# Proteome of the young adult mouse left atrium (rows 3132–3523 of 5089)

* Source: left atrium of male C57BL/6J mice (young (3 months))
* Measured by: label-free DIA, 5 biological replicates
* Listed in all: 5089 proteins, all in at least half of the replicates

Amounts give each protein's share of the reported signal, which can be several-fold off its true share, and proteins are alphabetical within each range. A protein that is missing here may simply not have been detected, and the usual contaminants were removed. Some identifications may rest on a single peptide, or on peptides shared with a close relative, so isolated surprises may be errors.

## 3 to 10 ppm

* Aasdhppt
* Abhd4
* Abhd5
* Acap2
* Acbd5
* Adprh
* Adprs
* Afap1l1
* Aif1
* Akap8
* Akr1c13
* Akt1
* Alg2
* Alx4
* Anapc1
* Angptl7
* Ankh
* Ankle2
* Aox1
* Ap4s1
* Apcs
* Arap1
* Arfgap3
* Arfgef2
* Arhgef15
* Arsb
* Art4
* Arvcf
* Atg7
* Atl1
* Atp11a
* Atp2a3
* B3glct
* Bad
* Bmal1
* Bmp5
* Bpnt2
* Bst1
* Btnl9
* C1qa
* C2cd5
* C5
* C8a
* Caskin2
* Casp7
* Cc2d1b
* Ccdc167
* Ccdc43
* Ccdc93
* Ccdc9b
* Ccpg1
* Ccs
* Cd151
* Cdc42ep1
* Cdk11b
* Cdk6
* Cdv3
* CEFIP
* Cfap20
* Cggbp1
* Chmp3
* Chtop
* Ckmt1
* Cltb
* Cnot10
* Cog7
* Cog8
* Copz1
* Copz2
* Cox15
* Cox5a
* Cpb2
* Cpn1
* Cpsf1
* Crnkl1
* Crtap
* Cryzl2
* Csnk1e
* Ctsf
* Cuedc1
* Cuedc2
* Cwc15
* Cyp2s1
* Dad1
* Dctn6
* Ddah2
* Ddx39a
* Ddx42
* Dennd10
* Dera
* Dgat2
* Dhx36
* Dipk2a
* Dis3
* Dkc1
* Dnajb12
* Dnajc15
* Dock6
* Drap1
* Dtd1
* Ebp
* Eefsec
* Egfr
* Ehbp1l1
* Eif2b1
* Elmo1
* Emilin2
* Engase
* Enpp4
* Entpd5
* Ephb4
* Eps8
* Ergic3
* Exoc6
* Exosc6
* Exosc9
* F13b
* Farp1
* Fcgr2
* Fcho2
* Fem1aa
* Fhl3
* Fkbp11
* Fmnl3
* Focad
* Frg1
* Fyttd1
* Gaa
* Gabarapl1
* Gatad2b
* Gbp3
* Gbp7
* Ggcx
* Git1
* Gnb4
* Golga3
* Gpat3
* Gpihbp1
* Grb10
* Grb2
* Gripap1
* Gtf2b
* Gtf2f2
* Gtpbp8
* Gucy2e
* Gusb
* Hacd2
* Hbs1l
* Heatr3
* Hif1an
* Homer1
* Hscb
* Hspb2
* Htatsf1
* Iah1
* Icam1
* Igfals
* Insr
* Ipo9
* Itga3
* Itgb4
* Itsn2
* Jak1
* Jph1
* Kmt2b
* Larp4b
* Las1l
* Lgals1
* Lgals3
* Lgals8
* Lipa
* Lmf2
* Lonp2
* Lpgat1
* Lztfl1
* Man2a1
* Manba
* Mast2
* Mblac2
* Mbnl2
* Me2
* Meak7
* Megf6
* Mical3
* Micu1
* Mief1
* Mix23
* Mmp2
* Mndal
* Mogs
* Mon2
* Mrpl14
* Mrpl23
* Mrpl54
* Mrpl9
* Mrps12
* Mrps35
* Mta2
* Mtmr2
* Mto1
* Mtr
* Mxra8
* Mybpc2
* Naa30
* Nab2
* Nckipsd
* Nde1
* Necap2
* Nfkb1
* Nhp2
* Nif3l1
* Nkiras2
* Npl
* Npnt
* Nrbp2
* Nt5e
* Ntmt1
* Nucks1
* Nudcd3
* Nudt12
* Nudt16
* Nup107
* Nup133
* Nup214
* Osbpl8
* Osgepl1
* Ostf1
* Oxr1
* Pacs1
* Pak3
* Pald1
* Papss2
* Pcbp4
* Pcm1
* Pcmtd1
* Pdcd4
* Pdlim2
* Pds5b
* Pet100
* Pex10
* Pex6
* Pgs1
* Phospho2
* Phyhd1
* Pigu
* Pik3r4
* Pip4k2c
* Pip4p2
* Pitpnc1
* Pla2g4a
* Pon2
* Pon3
* Ppp1r14a
* Ppp2r2d
* Ppp4c
* Prkab2
* Prkacb
* Prkar2b
* Prkd2
* Prpf38b
* Prpsap1
* Prrc2a
* Pter
* Ptpn2
* Ptpn23
* Ptprm
* Pxdn
* Pycr3
* Rab28
* Rab34
* Rabgef1
* Rbm17
* Rel
* Rhog
* Ric8a
* Riok3
* Rmc1
* Rmdn2
* Rnf14
* Rpia
* Rps6ka5
* Rpusd4
* Rsl1d1
* S100a11
* Sacs
* Safb2
* Sardh
* Sart1
* Scaf4
* Scamp3
* Scin
* Sco1
* Scyl2
* Sec24a
* Selenoo
* Serinc1
* Sfxn1
* Sgce
* Slc20a2
* Slc25a16
* Slc25a26
* Slc25a29
* Slc25a40
* Slc28a2
* Slc2a1
* Slc39a13
* Smad1
* Smad4
* Smarca2
* Smarca4
* Smchd1
* Smco1
* Smim12
* Smpd4
* Snca
* Snrnp27
* Son
* Sorbs3
* Spag7
* Spcs3
* Srp14
* Srsf5
* Stag1
* Stoml2
* Stx16
* Stx5
* Sult1a1
* Supt16h
* Supt6h
* Tanc1
* Taok1
* Taok3
* Tap1
* Tap2
* Tbc1d1
* Tbc1d15
* Tbc1d23
* Tbc1d24
* Tdrkh
* Tfb2m
* Thoc1
* Thoc2
* Thsd4
* Thumpd3
* Timp3
* Tm9sf1
* Tmem135
* Tmem186
* Tmem19
* Tmem214
* Tmem50b
* Tmem70
* Tmod3
* Tmtc3
* Tor3a
* Tpmt
* Tra2b
* Trappc12
* Trappc3
* Trappc9
* Trim25
* Trim47
* Trip12
* Trmt2a
* Tsn
* Tspan31
* Txlna
* Txndc5
* Txnrd3
* Uaca
* Ube3c
* Unc119b
* Usp10
* Usp25
* Vac14
* Vcpip1
* Vldlr
* Vps51
* Vrk1
* Washc1
* Washc4
* Wbp11
* Wdr7
* Xpnpep2
* Yipf4
* Ykt6
* Yme1l1
* Zbtb20
* Zc2hc1a
* Zc3h18
* Zranb2
* Zw10